## Hexa, Beta-hexosaminidase subunit alpha, Rattus norvegicus

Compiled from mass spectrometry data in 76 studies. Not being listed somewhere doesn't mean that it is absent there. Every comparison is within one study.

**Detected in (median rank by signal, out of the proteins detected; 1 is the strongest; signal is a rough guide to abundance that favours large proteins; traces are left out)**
* Sertoli cells [#210 of 4400 (1 study)]
* bone marrow mesenchymal stromal cells [#410 of 7300 (1 study)]
* urine [#220 of 1900 (1 study)]
* oligodendrocyte precursor cells [#370 of 3400 (1 study)]
* cardiomyocyte-neuron co-culture [#390 of 2500 (1 study)]
* kidney [#620 of 4000 (6 studies, 530 to 830)]
* kidney tubules [#770 of 5900 (1 study)]
* NR8383 cells [#620 of 3700 (2 studies, 540 to 700)]
* R28 cells [#740 of 4200 (1 study)]
* NR8383 macrophages [#450 of 1300 (1 study)]
* intestinal fluid [#270 of 480 (1 study)]
* atrial cardiomyocytes [#910 of 4400 (1 study)]
* INS-1E cells [#1100 of 6300 (2 studies, 1000 to 1200)]
* INS-1 832/13 cells [#810 of 3200 (1 study)]
* cultured neuronal cells [#1100 of 6300 (1 study)]
* spermatocytes [#1000 of 4300 (1 study)]
* C6 cells [#590 of 1300 (1 study)]
* submandibular gland [#1200 of 4700 (1 study)]
* PC12 cells [#1100 of 3700 (2 studies, 580 to 1700)]
* spermatids [#1200 of 4200 (1 study)]
* glomerulus [#1500 of 6200 (1 study)]
* cardiomyocytes [#1300 of 4000 (3 studies, 740 to 1700)]
* RCS cells [#1200 of 3400 (1 study)]
* prostate [#1300 of 3900 (1 study)]
* astrocytes [#1200 of 3700 (1 study)]
* liver [#1300 of 3500 (10 studies, middle half 1100 to 1500)]
* INS-1 cells [#1700 of 5000 (1 study)]
* colon [#1000 of 1800 (1 study)]
* cardiac fibroblasts [#1300 of 2800 (1 study)]
* testis [#1400 of 3000 (4 studies, 1200 to 2000)]
* trigeminal ganglion [#1800 of 4800 (1 study)]
* ovary [#1300 of 2400 (1 study)]
* spleen [#1400 of 2600 (1 study)]
* frontal cortex [#2200 of 5800 (2 studies, 1800 to 2700)]
* lateral septum [#1800 of 3800 (1 study)]
* neurointermediate lobe of pituitary [#2600 of 7400 (2 studies, 2300 to 2800)]
* spinal cord [#2200 of 5500 (4 studies, 1600 to 3100)]
* nucleus accumbens [#2300 of 5900 (2 studies, 1900 to 2700)]
* heart ventricle [#1500 of 2100 (1 study)]
* brain [#1800 of 3000 (4 studies, 1600 to 2700)]
* cortical neurons [#2300 of 4700 (1 study)]
* lung [#2400 of 5100 (3 studies, 1400 to 2500)]
* heart primordium [#3100 of 7200 (1 study)]
* thymus [#2300 of 3800 (1 study)]
* hippocampus [#3300 of 8000 (3 studies, 3000 to 3700)]
* medial prefrontal cortex [#2500 of 4500 (1 study)]
* heart [#3300 of 5500 (4 studies, 3000 to 3800)]
* left ventricle [#3300 of 5400 (1 study)]
* medial amygdala [#3100 of 4500 (1 study)]
* left atrium [#3600 of 5600 (1 study)]
* primitive heart tube [#4000 of 7100 (1 study)]
* right ventricle [#3500 of 5300 (1 study)]
* right atrium [#3700 of 5700 (1 study)]
* cerebellar white matter [#3400 of 4900 (1 study)]

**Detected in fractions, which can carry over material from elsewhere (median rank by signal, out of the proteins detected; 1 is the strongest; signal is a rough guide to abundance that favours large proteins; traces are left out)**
* INS-1E cells, membranes [#540 of 9300 (1 study)]
* cultured neuronal cells, culture medium [#330 of 2900 (1 study)]
* outer renal cortex, depleted of abundant proteins [#280 of 1500 (1 study)]
* juxtamedullary renal cortex, depleted of abundant proteins [#300 of 1500 (1 study)]
* PC12 cells, culture medium [#380 of 1900 (1 study)]
* brain, synaptic vesicles [#640 of 3200 (1 study)]
* frontal cortex, synaptosomes [#1500 of 6700 (1 study)]
* INS-1E cells, nucleus [#2000 of 9300 (1 study)]

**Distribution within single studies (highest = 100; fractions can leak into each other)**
* kidney 100, liver 27, testis 22, brain 16, down to heart 10
* kidney 100, testis 25, lung 18
* fractions of INS-1E cells: membranes 100, whole 49, nucleus 24, cytoplasm 4

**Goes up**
* right brain hemisphere of postnatal day 7 Wistar rat pups | hypoxia-ischemia with placebo vs sham surgery | 1.6x (n=12)
* hippocampus of 8.5-month-old male rats | NHE6 knockout vs wild type | 1.4x (n=7)
* rat INS-1E insulinoma cells | thapsigargin 200 nM (24 h) vs untreated | 2.1x (n=2)
* membrane-enriched fraction of rat L6 myoblast cell line differentiated into myotubes | 3 days of differentiation vs undifferentiated myoblasts | 1.7x (n=3)
* membrane-enriched fraction of rat L6 myoblast cell line differentiated into myotubes | 7-day myotubes vs undifferentiated myoblasts | 1.7x (n=3)
* primary cells from DMBA-induced mammary tumours of female Wistar rats, expanded in culture | 3D spheroid culture vs 2D monolayer culture | 1.9x (n=5)

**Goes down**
* angiotumoroids of primary rat breast tumor cells co-cultured with adipose-derived microvascular fragments in low-attachment culture vs spheroids of primary rat breast tumor cells grown in low-attachment culture | angiotumoroid (tumor cells plus microvascular fragments) vs tumor cell spheroid | 2x (n=4)
* angiotumoroids of primary rat breast tumor cells co-cultured with adipose-derived microvascular fragments in low-attachment culture vs spheroids of rat adipose-derived microvascular fragments grown in low-attachment culture | angiotumoroid (tumor cells plus microvascular fragments) vs microvascular fragment spheroid | 1.9x (n=4)

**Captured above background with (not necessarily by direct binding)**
* streptavidin pull-downs of pacSph-labelled sphingolipid-protein complexes from Sgpl1-knockout rat Ins1E cells | UV crosslinking vs no UV, after pacSph labelling | 5.9x (n=4, technical repeats)

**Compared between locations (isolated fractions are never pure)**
* Rattus norvegicus brain | synaptic vesicle fraction vs synaptosome fraction | 13x higher (n=3)
* Rattus norvegicus INS-1E cells | cytoplasm vs total lysate | 16x lower (n=3)
* Rattus norvegicus INS-1E cells | membrane fraction vs total lysate | 1.6x higher (n=3)
* Rattus norvegicus INS-1E cells | nucleus vs total lysate | 2.1x lower (n=3)
* Rattus norvegicus | kidney vs lung | 8.1x higher (n=8, technical repeats)
* Rattus norvegicus | kidney vs liver | quantified only in kidney (n=3)
* Rattus norvegicus | tubules vs glomeruli, after ex vivo perifusion | 3.9x higher (n=3)
* Rattus norvegicus | lung vs kidney | 6x lower (n=4)
* Rattus norvegicus | testis vs kidney | 3.9x lower (n=4)